## Semen proteome of captive black-footed ferrets (Mustela nigripes) fed the standard control diet (1 to 269 of 1078)

Semen was collected by electroejaculation from captive male black-footed ferrets, an endangered mustelid whose captive breeding program has seen falling pregnancy rates. These males were on the standard management diet, a commercial ration plus two whole prey items a week. Each sample was pelleted and lysed in RIPA buffer, and because each animal yielded very little material, samples from all males in the group were then pooled and digested for label-free mass spectrometry. Whole ejaculate mixes spermatozoa with seminal fluid secreted by the accessory sex glands.

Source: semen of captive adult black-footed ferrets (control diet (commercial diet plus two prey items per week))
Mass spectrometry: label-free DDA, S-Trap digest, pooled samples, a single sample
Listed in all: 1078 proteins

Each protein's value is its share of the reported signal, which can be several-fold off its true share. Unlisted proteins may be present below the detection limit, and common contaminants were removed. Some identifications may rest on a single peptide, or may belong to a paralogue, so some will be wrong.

| rank | gene or accession | name | share (%) |
| --- | --- | --- | --- |
| 1 | XP_044935773.1 | mucin-7 | 9.4 |
| 2 | XP_004750711.1 | zymogen granule protein 16 homolog B | 7.5 |
| 3 | XP_004768931.1 | outer dense fiber protein 1 | 6.4 |
| 4 | XP_012908605.2 | protein WFDC10B | 6.3 |
| 5 | XP_004744716.3 | double-headed protease inhibitor, submandibular gland | 6.2 |
| 6 | XP_004761688.1 | malate dehydrogenase, mitochondrial | 3.5 |
| 7 | XP_004755176.1 | A-kinase anchor protein 4 | 2.4 |
| 8 | XP_004767296.1 | L-amino-acid oxidase isoform X1 | 2 |
| 9 | XP_004768424.1 | odorant-binding protein | 1.9 |
| 10 | XP_004778141.2 | phospholipid hydroperoxide glutathione peroxidase isoform X2 | 1.8 |
| 11 | XP_004778978.1 | lysozyme C, milk isozyme | 1.5 |
| 12 | XP_012906769.1 | tubulin alpha-3 chain | 1.5 |
| 13 | XP_004767228.1 | kallikrein-1-like isoform X1 | 1.4 |
| 14 | XP_004775396.1 | acrosin isoform X1 | 1.3 |
| 15 | XP_004757231.2 | outer dense fiber protein 2 isoform X1 | 1.1 |
| 16 | XP_004769774.1 | glutathione S-transferase Mu 3 | 1 |
| 17 | XP_044938733.1 | tubulin beta-4B chain | 0.99 |
| 18 | XP_044931876.1 | glyceraldehyde-3-phosphate dehydrogenase, testis-specific | 0.96 |
| 19 | XP_004746416.1 | antileukoproteinase | 0.83 |
| 20 | XP_004766739.1 | acrosin-binding protein | 0.72 |
| 21 | XP_044941640.1 | actin, cytoplasmic 2 | 0.67 |
| 22 | XP_004766983.2 | sperm acrosome membrane-associated protein 1 | 0.65 |
| 23 | XP_004745901.1 | cytosolic 5'-nucleotidase 1B isoform X1 | 0.6 |
| 24 | XP_004769402.1 | voltage-dependent anion-selective channel protein 2 | 0.58 |
| 25 | XP_004752153.1 | L-lactate dehydrogenase C chain | 0.54 |
| 26 | XP_004750242.1 | acrosomal protein SP-10 isoform X2 | 0.5 |
| 27 | XP_044924227.1 | ADP/ATP translocase 2 | 0.46 |
| 28 | XP_004780028.2 | epididymal secretory glutathione peroxidase isoform X1 | 0.45 |
| 29 | XP_044931696.1 | ras-related protein Rab-2A isoform X1 | 0.43 |
| 30 | XP_004756868.1 | saccharopine dehydrogenase-like oxidoreductase | 0.43 |
| 31 | XP_004739457.1 | zona pellucida-binding protein 1 | 0.43 |
| 32 | XP_004773207.1 | ATP synthase subunit beta, mitochondrial | 0.41 |
| 33 | XP_004747994.1 | ADP/ATP translocase 4 | 0.39 |
| 34 | XP_012899727.1 | hexokinase-1 isoform X2 | 0.38 |
| 35 | XP_012904183.1 | izumo sperm-egg fusion protein 4 isoform X6 | 0.37 |
| 36 | XP_004753422.1 | dynein light chain 1, cytoplasmic | 0.36 |
| 37 | XP_004766659.1 | solute carrier family 2, facilitated glucose transporter member 3 isoform X1 | 0.35 |
| 38 | XP_004752275.1 | ATP synthase subunit alpha, mitochondrial | 0.35 |
| 39 | XP_004763096.1 | mitochondrial carrier homolog 2 isoform X2 | 0.35 |
| 40 | XP_004766701.1 | triosephosphate isomerase | 0.33 |
| 41 | XP_004773997.1 | fructose-bisphosphate aldolase A isoform X1 | 0.32 |
| 42 | XP_004776821.1 | protein MENT | 0.31 |
| 43 | XP_004778325.1 | A-kinase anchor protein 3 isoform X1 | 0.29 |
| 44 | XP_004744261.1 | carboxylesterase 5A isoform X1 | 0.27 |
| 45 | XP_004758660.1 | sperm equatorial segment protein 1 | 0.27 |
| 46 | XP_004766346.1 | albumin | 0.26 |
| 47 | XP_004749027.1 | ATP synthase subunit d, mitochondrial | 0.26 |
| 48 | XP_044944090.1 | lipase member I isoform X1 | 0.25 |
| 49 | XP_004750441.1 | tektin-5 | 0.25 |
| 50 | XP_004747142.1 | sperm acrosome membrane-associated protein 3 isoform X1 | 0.24 |
| 51 | XP_004758498.1 | cytochrome c oxidase subunit 5A, mitochondrial | 0.24 |
| 52 | XP_004756014.1 | CD59 glycoprotein | 0.24 |
| 53 | XP_004767960.1 | glutamine synthetase isoform X1 | 0.24 |
| 54 | XP_044936682.1 | lactotransferrin | 0.23 |
| 55 | XP_044932512.1 | cytochrome c oxidase subunit 4 isoform 1, mitochondrial | 0.23 |
| 56 | XP_004754149.1 | cystatin-C | 0.23 |
| 57 | XP_004749143.1 | cAMP-dependent protein kinase type I-alpha regulatory subunit | 0.22 |
| 58 | XP_004739121.1 | calmodulin-1 | 0.22 |
| 59 | XP_004780227.1 | NADH-cytochrome b5 reductase 2 isoform X1 | 0.21 |
| 60 | XP_012900422.1 | L-lactate dehydrogenase A-like 6A | 0.21 |
| 61 | XP_004738169.1 | serine protease inhibitor Kazal-type 13 | 0.21 |
| 62 | XP_004775765.1 | voltage-dependent anion-selective channel protein 3 isoform X2 | 0.21 |
| 63 | XP_012914086.1 | NPC intracellular cholesterol transporter 2 | 0.21 |
| 64 | XP_004780990.1 | heat shock 70 kDa protein 1-like | 0.21 |
| 65 | XP_004777073.1 | cytochrome c oxidase subunit 6B2 | 0.2 |
| 66 | XP_004761684.2 | heat shock protein beta-1 | 0.2 |
| 67 | XP_044919079.1 | cytochrome c oxidase subunit 6A1, mitochondrial-like | 0.2 |
| 68 | XP_004768674.1 | alpha-enolase isoform X1 | 0.2 |
| 69 | XP_004749363.1 | glutathione S-transferase omega-2 | 0.19 |
| 70 | XP_004758839.1 | annexin A2 | 0.19 |
| 71 | XP_004769258.1 | annexin A1 isoform X1 | 0.19 |
| 72 | XP_004763825.1 | lactadherin | 0.19 |
| 73 | XP_004745480.1 | ropporin-1A isoform X1 | 0.19 |
| 74 | XP_012905527.1 | histone H2A type 3 | 0.18 |
| 75 | XP_004767514.3 | epididymal sperm-binding protein 1 | 0.18 |
| 76 | XP_004775166.1 | clusterin | 0.17 |
| 77 | NP_001297133.1 | L-lactate dehydrogenase A chain | 0.17 |
| 78 | XP_044933010.1 | izumo sperm-egg fusion protein 1 isoform X1 | 0.17 |
| 79 | XP_004747639.1 | calicin | 0.17 |
| 80 | XP_004748300.1 | cAMP-dependent protein kinase catalytic subunit alpha isoform X1 | 0.17 |
| 81 | XP_004770363.2 | isoaspartyl peptidase/L-asparaginase | 0.17 |
| 82 | XP_044928654.1 | cytochrome b-c1 complex subunit 2, mitochondrial | 0.16 |
| 83 | XP_044938242.1 | uncharacterized protein LOC123392674 | 0.16 |
| 84 | XP_004747382.1 | dynein light chain 2, cytoplasmic | 0.16 |
| 85 | XP_044936756.1 | titin isoform X1 | 0.16 |
| 86 | XP_004771303.1 | aconitate hydratase, mitochondrial | 0.16 |
| 87 | XP_004777070.1 | transmembrane protein 190 | 0.16 |
| 88 | XP_004767420.3 | ferritin light chain | 0.15 |
| 89 | XP_044923720.1 | actin, alpha cardiac muscle 1 | 0.15 |
| 90 | XP_044935675.1 | mitochondria-eating protein isoform X1 | 0.15 |
| 91 | XP_004745034.1 | voltage-dependent anion-selective channel protein 1 | 0.15 |
| 92 | XP_004773464.1 | cytosol aminopeptidase | 0.14 |
| 93 | XP_004738324.1 | pyruvate dehydrogenase E1 component subunit beta, mitochondrial | 0.14 |
| 94 | XP_004773172.1 | citrate synthase, mitochondrial isoform X2 | 0.14 |
| 95 | XP_004767048.1 | fibronectin isoform X1 | 0.14 |
| 96 | XP_004776892.2 | histone H2B type 2-F isoform X1 | 0.13 |
| 97 | XP_004751369.1 | normal mucosa of esophagus-specific gene 1 protein | 0.13 |
| 98 | XP_004760772.1 | cytochrome b-c1 complex subunit 1, mitochondrial | 0.13 |
| 99 | XP_004770756.1 | armadillo repeat-containing protein 12 isoform X2 | 0.13 |
| 100 | XP_004772226.1 | 60 kDa heat shock protein, mitochondrial | 0.13 |
| 101 | XP_004755047.2 | sperm acrosome-associated protein 5 | 0.13 |
| 102 | XP_004742036.1 | probable C-mannosyltransferase DPY19L2 | 0.12 |
| 103 | XP_004780454.1 | protein S100-A12 | 0.12 |
| 104 | XP_004739578.1 | dihydrolipoyl dehydrogenase, mitochondrial | 0.12 |
| 105 | XP_004758401.1 | pyruvate kinase PKM isoform X2 | 0.12 |
| 106 | XP_004756236.1 | ubiquitin thioesterase OTU1 isoform X4 | 0.12 |
| 107 | XP_044930724.1 | elongation factor 1-alpha 1 | 0.11 |
| 108 | XP_044932743.1 | ferritin light chain-like | 0.11 |
| 109 | YP_007625253.1 | cytochrome c oxidase subunit II (mitochondrion) | 0.11 |
| 110 | XP_012919299.1 | binder of sperm protein homolog 1 | 0.11 |
| 111 | XP_004741866.2 | coiled-coil domain-containing protein 136 isoform X5 | 0.11 |
| 112 | XP_004768786.1 | actin-related protein T2 | 0.1 |
| 113 | XP_004746832.1 | kunitz-type protease inhibitor 4 | 0.1 |
| 114 | XP_004741374.1 | F-actin-capping protein subunit beta isoform X2 | 0.1 |
| 115 | XP_004764618.1 | histone H2B subacrosomal variant-like | 0.1 |
| 116 | XP_044943828.1 | spermatid-specific manchette-related protein 1 isoform X2 | 0.1 |
| 117 | XP_004761564.1 | uncharacterized protein C7orf61 homolog isoform X3 | 0.099 |
| 118 | XP_044922053.1 | leucine zipper protein 2 | 0.098 |
| 119 | XP_004749265.1 | angiotensin-converting enzyme isoform X2 | 0.096 |
| 120 | XP_044940744.1 | phosphate carrier protein, mitochondrial isoform X2 | 0.096 |
| 121 | XP_004766761.1 | glyceraldehyde-3-phosphate dehydrogenase | 0.094 |
| 122 | XP_044936143.1 | cAMP-dependent protein kinase type II-alpha regulatory subunit | 0.093 |
| 123 | XP_004754937.1 | histone H2A-Bbd type 1-like | 0.093 |
| 124 | XP_004781442.1 | trifunctional enzyme subunit beta, mitochondrial | 0.091 |
| 125 | XP_004756377.1 | tubulin alpha-8 chain isoform X1 | 0.091 |
| 126 | XP_004744917.1 | stress-70 protein, mitochondrial | 0.089 |
| 127 | XP_004770912.1 | T-complex protein 1 subunit alpha | 0.088 |
| 128 | XP_044929997.1 | collagen alpha-1(I) chain | 0.088 |
| 129 | XP_044937363.1 | ferritin, mitochondrial | 0.088 |
| 130 | XP_044919100.1 | fatty acid-binding protein 5 | 0.087 |
| 131 | XP_004737786.1 | protein FAM71B | 0.086 |
| 132 | XP_004765855.1 | protein FAM25A | 0.086 |
| 133 | XP_004779406.1 | lysozyme-like protein 1 | 0.086 |
| 134 | XP_004738984.1 | heat shock-related 70 kDa protein 2 | 0.086 |
| 135 | XP_004760993.1 | ubiquitin-60S ribosomal protein L40 | 0.085 |
| 136 | XP_044941787.1 | extensin-like | 0.085 |
| 137 | NP_001288354.1 | ornithine decarboxylase antizyme 3 isoform 1 | 0.083 |
| 138 | XP_004762608.1 | 3-hydroxyisobutyrate dehydrogenase, mitochondrial | 0.081 |
| 139 | XP_004775331.1 | membrane cofactor protein isoform X23 | 0.081 |
| 140 | XP_044929822.1 | heat shock protein HSP 90-alpha | 0.081 |
| 141 | XP_004754298.1 | lysozyme-like protein 4 isoform X1 | 0.081 |
| 142 | XP_004761912.1 | glycerol kinase isoform X3 | 0.08 |
| 143 | XP_004781094.1 | outer dense fiber protein 3 | 0.08 |
| 144 | XP_004781443.1 | trifunctional enzyme subunit alpha, mitochondrial isoform X1 | 0.08 |
| 145 | XP_004755795.1 | F-actin-capping protein subunit alpha-3 | 0.079 |
| 146 | XP_044941326.1 | tektin-3 | 0.079 |
| 147 | XP_004763329.2 | phosphatidylethanolamine-binding protein 4 | 0.079 |
| 148 | XP_044929992.1 | lymphocyte antigen 6E isoform X2 | 0.078 |
| 149 | XP_044937502.1 | IQ domain-containing protein N isoform X1 | 0.078 |
| 150 | XP_012906923.1 | calcium-binding tyrosine phosphorylation-regulated protein isoform X1 | 0.078 |
| 151 | XP_004757240.2 | outer dense fiber protein 2 isoform X12 | 0.075 |
| 152 | XP_004764756.1 | CDGSH iron-sulfur domain-containing protein 3, mitochondrial | 0.074 |
| 153 | XP_044931744.1 | protein S100-A10-like | 0.074 |
| 154 | XP_004751514.1 | isoleucine--tRNA ligase, mitochondrial | 0.074 |
| 155 | XP_044920378.1 | peroxiredoxin-1 | 0.072 |
| 156 | XP_004777066.1 | isochorismatase domain-containing protein 2 | 0.072 |
| 157 | XP_004768233.1 | GPI-linked NAD(P)(+)--arginine ADP-ribosyltransferase 1 | 0.072 |
| 158 | XP_012917769.1 | NADH-ubiquinone oxidoreductase 75 kDa subunit, mitochondrial isoform X2 | 0.072 |
| 159 | XP_044918889.1 | fascin-3 isoform X2 | 0.072 |
| 160 | XP_012908906.1 | signal-regulatory protein delta-like isoform X1 | 0.071 |
| 161 | XP_044945411.1 | amine oxidase [flavin-containing] B | 0.07 |
| 162 | XP_004748843.1 | galectin-3-binding protein | 0.07 |
| 163 | XP_044945421.1 | succinate dehydrogenase [ubiquinone] flavoprotein subunit, mitochondrial isoform X1 | 0.069 |
| 164 | APOA1 | Apolipoprotein A-I | 0.069 |
| 165 | XP_004747540.1 | transitional endoplasmic reticulum ATPase isoform X1 | 0.069 |
| 166 | XP_004767192.1 | electron transfer flavoprotein subunit beta isoform X1 | 0.069 |
| 167 | XP_004757584.1 | ATP synthase subunit O, mitochondrial | 0.068 |
| 168 | XP_044937723.1 | cylicin-2 | 0.068 |
| 169 | XP_004747053.1 | fructose-bisphosphate aldolase C | 0.068 |
| 170 | XP_044933467.1 | acetyl-CoA acetyltransferase, mitochondrial isoform X1 | 0.067 |
| 171 | XP_044933019.1 | sperm acrosome membrane-associated protein 4 | 0.067 |
| 172 | XP_004759240.1 | succinate--CoA ligase | 0.067 |
| 173 | XP_012916505.1 | glypican-2 isoform X1 | 0.066 |
| 174 | XP_004767234.1 | kallikrein-1 | 0.066 |
| 175 | XP_004746779.1 | casein kinase II subunit alpha isoform X1 | 0.065 |
| 176 | XP_004768591.1 | cytochrome b-c1 complex subunit 7 | 0.065 |
| 177 | XP_004760843.2 | putative serine protease 42 isoform X1 | 0.065 |
| 178 | XP_004776341.1 | glycerol kinase 2 | 0.065 |
| 179 | XP_004778539.1 | cellular retinoic acid-binding protein 2 | 0.064 |
| 180 | XP_044933735.1 | testis-specific gene 10 protein isoform X1 | 0.064 |
| 181 | XP_012905610.1 | protein FAM166A isoform X2 | 0.064 |
| 182 | XP_004750989.2 | hemoglobin subunit alpha-1/2 | 0.064 |
| 183 | XP_004739314.1 | dihydrolipoyllysine-residue succinyltransferase component of 2-oxoglutarate dehydrogenase complex, mitochondrial | 0.063 |
| 184 | XP_004743943.1 | glycerol-3-phosphate dehydrogenase, mitochondrial isoform X1 | 0.063 |
| 185 | XP_004756088.1 | pyruvate dehydrogenase E1 component subunit alpha, testis-specific form, mitochondrial | 0.063 |
| 186 | XP_004778323.1 | NADH dehydrogenase [ubiquinone] 1 alpha subcomplex subunit 9, mitochondrial | 0.062 |
| 187 | XP_004780706.1 | transcription factor A, mitochondrial | 0.062 |
| 188 | XP_004744333.1 | cilia- and flagella-associated protein 20 isoform X1 | 0.061 |
| 189 | XP_004772225.1 | 10 kDa heat shock protein, mitochondrial isoform X2 | 0.061 |
| 190 | XP_004771950.2 | phosphoglycerate kinase 2 | 0.06 |
| 191 | XP_004770465.1 | membrane-spanning 4-domains subfamily A member 14 | 0.06 |
| 192 | XP_044928312.1 | ATP synthase subunit gamma, mitochondrial isoform X1 | 0.06 |
| 193 | XP_004741147.1 | 14-3-3 protein sigma | 0.06 |
| 194 | XP_004760850.1 | probable threonine protease PRSS50 | 0.059 |
| 195 | XP_044934410.1 | acetyl-coenzyme A synthetase 2-like, mitochondrial isoform X1 | 0.059 |
| 196 | XP_012907626.1 | aspartate aminotransferase, mitochondrial | 0.058 |
| 197 | XP_004740851.1 | tektin-2 | 0.058 |
| 198 | XP_004750744.1 | enoyl-CoA delta isomerase 1, mitochondrial | 0.057 |
| 199 | XP_044931953.1 | cytochrome b-c1 complex subunit Rieske, mitochondrial isoform X1 | 0.057 |
| 200 | XP_044927376.1 | hemoglobin subunit beta | 0.057 |
| 201 | XP_004746419.1 | antileukoproteinase isoform X1 | 0.057 |
| 202 | XP_044943719.1 | mitochondrial pyruvate carrier 2 | 0.056 |
| 203 | XP_004752976.1 | cytochrome c oxidase subunit 5B, mitochondrial | 0.056 |
| 204 | XP_004750879.1 | tektin-4 isoform X1 | 0.056 |
| 205 | XP_004761835.1 | equatorin | 0.055 |
| 206 | XP_004758997.1 | pyruvate dehydrogenase E1 component subunit alpha, somatic form, mitochondrial | 0.055 |
| 207 | XP_004772793.1 | junction plakoglobin | 0.055 |
| 208 | XP_004752492.1 | tetraspanin-8 | 0.055 |
| 209 | XP_004748165.2 | hydroxyacyl-coenzyme A dehydrogenase, mitochondrial | 0.054 |
| 210 | XP_004741420.1 | succinate dehydrogenase [ubiquinone] iron-sulfur subunit, mitochondrial | 0.054 |
| 211 | XP_004780715.1 | late cornified envelope-like proline-rich protein 1 | 0.054 |
| 212 | XP_004742358.1 | succinate--CoA ligase | 0.053 |
| 213 | XP_004749869.2 | dihydrolipoyllysine-residue acetyltransferase component of pyruvate dehydrogenase complex, mitochondrial | 0.053 |
| 214 | XP_044940643.1 | protein FAM71A-like | 0.052 |
| 215 | XP_004764843.1 | prohibitin | 0.052 |
| 216 | XP_004767612.1 | radial spoke head protein 6 homolog A isoform X1 | 0.052 |
| 217 | XP_004757303.1 | adenylate kinase isoenzyme 1 isoform X1 | 0.052 |
| 218 | XP_004745359.1 | apolipoprotein D | 0.052 |
| 219 | XP_004763103.1 | NADH dehydrogenase [ubiquinone] iron-sulfur protein 3, mitochondrial | 0.052 |
| 220 | XP_012902761.2 | insulin-like growth factor-binding protein 7 | 0.052 |
| 221 | XP_004753296.1 | serine/threonine-protein phosphatase PP1-gamma catalytic subunit | 0.051 |
| 222 | XP_004769828.1 | ATP synthase F(0) complex subunit B1, mitochondrial | 0.051 |
| 223 | XP_044943814.1 | protein FAM205A | 0.051 |
| 224 | XP_004770917.1 | superoxide dismutase | 0.05 |
| 225 | XP_044942678.1 | T-complex protein 1 subunit gamma | 0.05 |
| 226 | XP_004739513.1 | 2-oxoglutarate dehydrogenase, mitochondrial isoform X3 | 0.05 |
| 227 | XP_044937953.1 | ropporin-1-like protein | 0.05 |
| 228 | XP_004757112.1 | sperm acrosome-associated protein 9 isoform X1 | 0.05 |
| 229 | XP_004754983.2 | amine oxidase [flavin-containing] A | 0.048 |
| 230 | XP_004757232.2 | outer dense fiber protein 2 isoform X2 | 0.048 |
| 231 | XP_044944295.1 | palmitoyl-protein thioesterase ABHD10, mitochondrial | 0.048 |
| 232 | XP_004763810.1 | ammonium transporter Rh type C | 0.048 |
| 233 | XP_004770516.3 | ferritin heavy chain | 0.047 |
| 234 | XP_044936034.1 | ezrin | 0.047 |
| 235 | XP_004771949.1 | cysteine-rich secretory protein 1 | 0.046 |
| 236 | XP_004758547.1 | electron transfer flavoprotein subunit alpha, mitochondrial | 0.046 |
| 237 | XP_044930971.1 | zonadhesin isoform X4 | 0.046 |
| 238 | XP_044938938.1 | methylglutaconyl-CoA hydratase, mitochondrial isoform X1 | 0.045 |
| 239 | XP_044932521.1 | tubulin beta-3 chain | 0.045 |
| 240 | XP_004757784.1 | long-chain-fatty-acid--CoA ligase 1 isoform X2 | 0.045 |
| 241 | XP_044919372.1 | neuroblast differentiation-associated protein AHNAK isoform X1 | 0.045 |
| 242 | XP_044936224.1 | parkin coregulated gene protein isoform X1 | 0.045 |
| 243 | XP_004775402.1 | carnitine O-palmitoyltransferase 1, muscle isoform | 0.044 |
| 244 | XP_004780704.1 | CDGSH iron-sulfur domain-containing protein 1 isoform X2 | 0.044 |
| 245 | XP_004741245.1 | tissue alpha-L-fucosidase | 0.044 |
| 246 | XP_004759595.1 | NADH dehydrogenase [ubiquinone] flavoprotein 1, mitochondrial | 0.043 |
| 247 | XP_044943261.1 | polyserase-2-like | 0.043 |
| 248 | XP_004761279.2 | T-complex protein 1 subunit epsilon | 0.043 |
| 249 | XP_004779351.1 | FUN14 domain-containing protein 2 | 0.043 |
| 250 | XP_004743799.1 | NADH dehydrogenase [ubiquinone] 1 alpha subcomplex subunit 10, mitochondrial | 0.043 |
| 251 | XP_044922973.1 | desmoplakin isoform X1 | 0.043 |
| 252 | XP_044934818.1 | uncharacterized protein LOC101675993 | 0.043 |
| 253 | XP_004769210.1 | pyruvate dehydrogenase kinase, isozyme 3 | 0.042 |
| 254 | XP_004772764.1 | heat shock protein beta-9 | 0.042 |
| 255 | XP_044945528.1 | peptidyl-prolyl cis-trans isomerase A | 0.042 |
| 256 | XP_012906786.1 | testis-specific serine/threonine-protein kinase 2 | 0.042 |
| 257 | XP_004747537.2 | protein FAM205C | 0.042 |
| 258 | XP_004774995.1 | ATP synthase subunit f, mitochondrial isoform X3 | 0.042 |
| 259 | XP_004742403.1 | MICOS complex subunit MIC60 isoform X1 | 0.041 |
| 260 | XP_004772512.1 | lysozyme-like protein 6 isoform X1 | 0.041 |
| 261 | XP_044925456.1 | dynein axonemal heavy chain 14 | 0.04 |
| 262 | XP_004752508.1 | T-complex protein 1 subunit beta | 0.04 |
| 263 | XP_004742257.1 | T-complex protein 1 subunit eta isoform X1 | 0.04 |
| 264 | XP_044943663.1 | serine/threonine-protein phosphatase PGAM5, mitochondrial isoform X2 | 0.04 |
| 265 | XP_004771266.2 | NADH dehydrogenase [ubiquinone] 1 alpha subcomplex subunit 6 | 0.04 |
| 266 | XP_012917981.1 | zona pellucida-binding protein 2 isoform X1 | 0.039 |
| 267 | XP_004744260.1 | liver carboxylesterase 1 | 0.039 |
| 268 | XP_004759957.1 | protein FAM209A | 0.039 |
| 269 | XP_004750498.1 | periplakin | 0.039 |

The most abundant proteins come from both parts of the ejaculate. Secreted glandular proteins such as mucin-7, WFDC10B, antileukoproteinase and a kallikrein-1-like protease sit alongside sperm tail and acrosome components (outer dense fiber proteins 1 and 2, A-kinase anchor protein 4, acrosin, SP-10, IZUMO4). Sperm-specific metabolic isoforms such as testis-specific GAPDH and lactate dehydrogenase C are also present. Values are each protein's share of total intensity in a single pool from nine males, not absolute amounts.